Protein abundance in Saccharomyces cerevisiae wild-type and whi2-deletion cells grown in two synthetic complete media (1 to 411 of 2057)

Budding yeast cells of a wild-type strain and an isogenic strain lacking Whi2 were grown in liquid synthetic complete medium in the Cold Spring Harbor formulation, or shifted for 1 or 6 hours into the Methods in Enzymology formulation, which contains less of several amino acids, notably leucine. Whi2, together with the phosphatases Psr1 and Psr2, has been proposed to dampen TORC1 signalling when amino acids are limited. TORC1 is the main nitrogen-responsive growth regulator in yeast. The study found otherwise for nitrogen control: loss of Whi2 only marginally affected nitrogen catabolite repression-sensitive proteins, and the main response to the medium shift, a reorientation of amino acid biosynthesis, occurred equally with or without Whi2. This page pools whole-cell lysates from both strains and all culture conditions.

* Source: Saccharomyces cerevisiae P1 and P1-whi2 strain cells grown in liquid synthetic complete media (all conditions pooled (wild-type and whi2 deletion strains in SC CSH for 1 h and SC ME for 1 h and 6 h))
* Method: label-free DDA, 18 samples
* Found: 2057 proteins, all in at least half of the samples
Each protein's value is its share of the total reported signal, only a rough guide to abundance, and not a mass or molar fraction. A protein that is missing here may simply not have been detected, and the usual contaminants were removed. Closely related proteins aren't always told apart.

1. TDH3: 8.8%
2. ENO2: 7.9%
3. PDC1: 5.7%
4. TEF1: 4.1%
5. CDC19: 3.4%
6. PGK1: 2.6%
7. FBA1: 2%
8. GPM1: 1.8%
9. ADH1: 1.8%
10. FAS1: 1.7%
11. AHP1: 1.4%
12. FAS2: 1.3%
13. TPI1: 1.1%
14. EFT1: 1.1%
15. SSB1: 1.1%
16. SSA2: 0.98%
17. ASC1: 0.9%
18. MET6: 0.76%
19. ACT1: 0.75%
20. PMA1/PMA2: 0.72%
21. YEF3: 0.72%
22. GPP1: 0.68%
23. PGI1: 0.65%
24. ACC1: 0.64%
25. RPL4B: 0.63%
26. HXK2: 0.59%
27. ILV5: 0.53%
28. HSC82: 0.51%
29. SAH1: 0.47%
30. SAM2: 0.43%
31. TIF1: 0.42%
32. RPS3: 0.4%
33. RPL5: 0.39%
34. RPS1A: 0.35%
35. RPS2: 0.34%
36. RPS4B/RPS4A: 0.34%
37. RPP0: 0.34%
38. ALD6: 0.33%
39. RPL2B/RPL2A: 0.32%
40. LEU1: 0.31%
41. SSE1: 0.31%
42. TDH2: 0.31%
43. ERG1: 0.3%
44. ERG10: 0.3%
45. RPS19B/RPS19A: 0.29%
46. STM1: 0.29%
47. TSA1: 0.29%
48. RPL3: 0.28%
49. RPL7B/RPL7A: 0.27%
50. RPS18B/RPS18A: 0.27%
51. YHB1: 0.27%
52. TKL1: 0.26%
53. RPL8B: 0.26%
54. HYP2: 0.26%
55. RPL12B/RPL12A: 0.25%
56. RPS8B/RPS8A: 0.25%
57. RPL10: 0.24%
58. VMA1: 0.24%
59. THR4: 0.24%
60. ENO1: 0.24%
61. YDL124W: 0.24%
62. RPS17B/RPS17A: 0.23%
63. URA2: 0.23%
64. BMH1: 0.23%
65. RPL20B/RPL20A: 0.22%
66. RPS6B/RPS6A: 0.22%
67. RPL9A: 0.22%
68. ERG13: 0.22%
69. GND1: 0.22%
70. RPS0B/RPS0A: 0.21%
71. RPS5: 0.21%
72. ADO1: 0.21%
73. RPL13B: 0.21%
74. POR1: 0.2%
75. ERG6: 0.2%
76. PFK1: 0.2%
77. RNR4: 0.2%
78. RPL27B/RPL27A: 0.19%
79. RPS11B/RPS11A: 0.19%
80. RPL17A: 0.19%
81. RPS12: 0.19%
82. RPL19B/RPL19A: 0.19%
83. RPL1B/RPL1A: 0.19%
84. RPL6B: 0.18%
85. RPS7A: 0.18%
86. RPL28: 0.18%
87. RPL15A: 0.17%
88. RPS13: 0.17%
89. PSA1: 0.17%
90. SSZ1: 0.17%
91. RPS14B/RPS14A: 0.17%
92. CPR1: 0.17%
93. YNL134C: 0.17%
94. ILS1: 0.17%
95. SHM2: 0.16%
96. IPP1: 0.16%
97. TEF4: 0.16%
98. ILV3: 0.16%
99. RPL25: 0.16%
100. RPS15: 0.16%
101. PAB1: 0.16%
102. ARO8: 0.16%
103. RPS9B/RPS9A: 0.15%
104. HOM6: 0.15%
105. RPL18B/RPL18A: 0.15%
106. RPL23B/RPL23A: 0.15%
107. RPS24B/RPS24A: 0.15%
108. MVD1: 0.15%
109. BAT1: 0.14%
110. TPS3: 0.14%
111. CYS4: 0.14%
112. COF1: 0.14%
113. VAS1: 0.14%
114. SSC1: 0.13%
115. RPS10A/RPS10B: 0.13%
116. SSA1: 0.13%
117. VMA2: 0.13%
118. TRP5: 0.13%
119. ADE3: 0.13%
120. ADH6: 0.13%
121. RPS22B/RPS22A: 0.13%
122. CYS3: 0.13%
123. RPS16B/RPS16A: 0.12%
124. EGD1: 0.12%
125. RPL24B: 0.12%
126. RPL21B: 0.12%
127. RPL14A: 0.12%
128. DPS1: 0.12%
129. KRS1: 0.12%
130. ARG1: 0.12%
131. OYE2: 0.12%
132. HOM2: 0.12%
133. TY1B-PL/TY1B-LR2: 0.12%
134. ARF1: 0.12%
135. INO1: 0.11%
136. ALA1: 0.11%
137. RPS20: 0.11%
138. CDC48: 0.11%
139. RPS23B/RPS23A: 0.11%
140. RPL11B/RPL11A: 0.11%
141. GRS1: 0.11%
142. ASN1: 0.11%
143. CDC60: 0.11%
144. RPS31/RPL40B/RPL40A/…: 0.11%
145. WTM1: 0.11%
146. RPL35B/RPL35A: 0.11%
147. PFK2: 0.11%
148. TRR1: 0.11%
149. RPL30: 0.11%
150. ASN2: 0.11%
151. GUS1: 0.1%
152. CPA2: 0.1%
153. ATP2: 0.1%
154. DED81: 0.1%
155. ILV2: 0.1%
156. RPS27B/RPS27A: 0.1%
157. TAL1: 0.1%
158. KAR2: 0.1%
159. RPL36B/RPL36A: 0.1%
160. NOP56: 0.1%
161. TDH1: 0.099%
162. STI1: 0.099%
163. RNR2: 0.098%
164. RPL31A: 0.097%
165. URA1: 0.097%
166. SCP160: 0.096%
167. ERG11: 0.095%
168. BFR1: 0.095%
169. CAM1: 0.094%
170. YHR020W: 0.093%
171. SES1: 0.093%
172. RPL26B: 0.092%
173. SPE3: 0.091%
174. RPS26B/RPS26A: 0.091%
175. GSP1/GSP2: 0.089%
176. HSP60: 0.087%
177. HTA2/HTA1: 0.087%
178. HEM13: 0.086%
179. ACS2: 0.086%
180. SAR1: 0.086%
181. OLA1: 0.085%
182. DLD3: 0.084%
183. RPL33A: 0.084%
184. CHC1: 0.084%
185. NCP1: 0.084%
186. YDR341C: 0.083%
187. ZUO1: 0.082%
188. ERG20: 0.08%
189. GLK1: 0.08%
190. RPS28A/RPS28B: 0.079%
191. GUK1: 0.079%
192. EGD2: 0.077%
193. BGL2: 0.077%
194. UBA1: 0.077%
195. RPL16A: 0.076%
196. RPS1B: 0.075%
197. DED1: 0.075%
198. RPL32: 0.073%
199. HIS4: 0.073%
200. FRD1: 0.073%
201. PST2: 0.073%
202. GDH1: 0.072%
203. NOP58: 0.072%
204. YMR099C: 0.072%
205. RPL22A: 0.072%
206. ATP1: 0.071%
207. KAP123: 0.071%
208. SUB2: 0.07%
209. THS1: 0.07%
210. LEU4: 0.07%
211. LYS21: 0.07%
212. SER1: 0.069%
213. ADE6: 0.069%
214. YMR226C: 0.069%
215. ARO1: 0.069%
216. GUA1: 0.068%
217. TRX2: 0.067%
218. GLY1: 0.067%
219. PFY1: 0.066%
220. RPS21A: 0.065%
221. ARO4: 0.064%
222. SEC14: 0.064%
223. CAR2: 0.064%
224. NOP1: 0.064%
225. SEC53: 0.064%
226. GPP2: 0.063%
227. YPL225W: 0.063%
228. RPG1: 0.063%
229. TIF3: 0.062%
230. RPS7B: 0.062%
231. ARA1: 0.062%
232. HRI1: 0.062%
233. EFB1: 0.062%
234. HSP104: 0.061%
235. GCN1: 0.059%
236. DUG1: 0.059%
237. IMD3: 0.058%
238. SSB2: 0.058%
239. RLI1: 0.057%
240. HHF1: 0.057%
241. AAT2: 0.056%
242. SAC6: 0.056%
243. YPR1: 0.056%
244. PRO2: 0.056%
245. GPD1: 0.056%
246. HXK1: 0.056%
247. IDP1: 0.056%
248. NPT1: 0.055%
249. APE2: 0.055%
250. GSC2: 0.054%
251. COP1: 0.054%
252. PMI40: 0.054%
253. GCD11: 0.054%
254. ERG9: 0.053%
255. ARC1: 0.052%
256. CLU1: 0.051%
257. PYC2: 0.051%
258. MMF1: 0.05%
259. ADE57: 0.05%
260. DPM1: 0.05%
261. RPL16B: 0.05%
262. ARI1: 0.05%
263. VPS1: 0.049%
264. MES1: 0.049%
265. SEC27: 0.049%
266. ERG26: 0.049%
267. FRS2: 0.049%
268. CBF5: 0.049%
269. HTB1/HTB2: 0.049%
270. MIS1: 0.048%
271. FRS1: 0.048%
272. RPL6A: 0.048%
273. RPL38: 0.048%
274. SCW4: 0.048%
275. RPS25A/RPS25B: 0.047%
276. FUN12: 0.047%
277. PNC1: 0.046%
278. GFA1: 0.046%
279. YDJ1: 0.046%
280. SAM1: 0.045%
281. SEC31: 0.045%
282. UGP1: 0.045%
283. PYP1: 0.045%
284. MET17: 0.045%
285. YMR315W: 0.045%
286. NIP1: 0.045%
287. ARG4: 0.045%
288. ABP1: 0.044%
289. GLN1: 0.043%
290. RIB4: 0.043%
291. HTS1: 0.043%
292. PDB1: 0.042%
293. THR1: 0.042%
294. OLE1: 0.042%
295. SEC13: 0.041%
296. TYS1: 0.041%
297. TMA19: 0.041%
298. GLN4: 0.041%
299. URA5: 0.041%
300. RPL4A: 0.04%
301. SHM1: 0.04%
302. MBF1: 0.039%
303. NEW1: 0.039%
304. ARB1: 0.039%
305. LPD1: 0.039%
306. SEC23: 0.038%
307. PRT1: 0.038%
308. RPL43B/RPL43A: 0.038%
309. PIL1: 0.038%
310. TPS1: 0.038%
311. ALD5: 0.038%
312. SHB17: 0.038%
313. SEC4: 0.037%
314. URA4: 0.037%
315. PDA1: 0.036%
316. TUB2: 0.036%
317. VMA5: 0.036%
318. HIS7: 0.036%
319. ILV1: 0.035%
320. RVS161: 0.035%
321. SUP45: 0.035%
322. APE3: 0.035%
323. DBP2: 0.035%
324. YPT1: 0.035%
325. URA7: 0.035%
326. YLR179C: 0.035%
327. DYS1: 0.034%
328. ARO2: 0.034%
329. GPD2: 0.034%
330. ADE17: 0.034%
331. GET3: 0.033%
332. URB1: 0.033%
333. SEC26: 0.033%
334. ZWF1: 0.033%
335. SEC21: 0.033%
336. RPA190: 0.032%
337. SPF1: 0.032%
338. DAK1: 0.032%
339. YGL039W: 0.032%
340. SAC1: 0.032%
341. ADE13: 0.031%
342. ADH3: 0.031%
343. ERG2: 0.031%
344. HCR1: 0.031%
345. GDI1: 0.031%
346. SVF1: 0.03%
347. NSR1: 0.03%
348. SRO9: 0.03%
349. FSH1: 0.03%
350. CBR1: 0.03%
351. ILV6: 0.03%
352. RPL34A/RPL34B: 0.03%
353. RTN1: 0.03%
354. RRP5: 0.03%
355. TIF34: 0.029%
356. CCT4: 0.029%
357. KES1: 0.029%
358. PGM2: 0.029%
359. TRP3: 0.029%
360. HXT3: 0.029%
361. GAS1: 0.029%
362. AIP1: 0.029%
363. GLR1: 0.029%
364. LAT1: 0.028%
365. SUI2: 0.028%
366. LSP1: 0.028%
367. YNL247W: 0.028%
368. ADK1: 0.028%
369. RPS29A: 0.028%
370. SUP35: 0.028%
371. FPR3: 0.028%
372. XRN1: 0.027%
373. GLT1: 0.027%
374. YKT6: 0.027%
375. ABF2: 0.027%
376. MCR1: 0.027%
377. CPR6: 0.027%
378. RHO1: 0.027%
379. ARP3: 0.027%
380. TRP2: 0.026%
381. CCT2: 0.026%
382. SCW10: 0.026%
383. PET9: 0.026%
384. GVP36: 0.026%
385. FUR1: 0.026%
386. ARG5,6: 0.026%
387. VPH1: 0.026%
388. LSC1: 0.026%
389. HAM1: 0.026%
390. TIF6: 0.026%
391. ECM33: 0.026%
392. SNU13: 0.026%
393. NCL1: 0.026%
394. VPS21: 0.026%
395. CCT8: 0.025%
396. ERG25: 0.025%
397. CDC33: 0.025%
398. MIR1: 0.025%
399. RPA135: 0.025%
400. VMA4: 0.025%
401. MAP1: 0.025%
402. POL30: 0.024%
403. SBP1: 0.024%
404. VMA13: 0.024%
405. CCT3: 0.024%
406. RPN1: 0.024%
407. RPO21: 0.024%
408. PGM1: 0.024%
409. ACO1: 0.024%
410. CCT6: 0.024%
411. SIS1: 0.023%

The most abundant proteins are glycolytic and fermentative enzymes such as TDH3, ENO2, PDC1, CDC19, PGK1 and ADH1, together with the elongation factor TEF1. Further elongation factors, chaperones and ribosomal proteins follow, as expected for yeast fermenting glucose. Amino acid biosynthetic enzymes such as MET6, ILV5 and LEU1 also rank high. Values are shares of total protein signal, not absolute amounts. Because strains and media are pooled, levels reflect an average over conditions.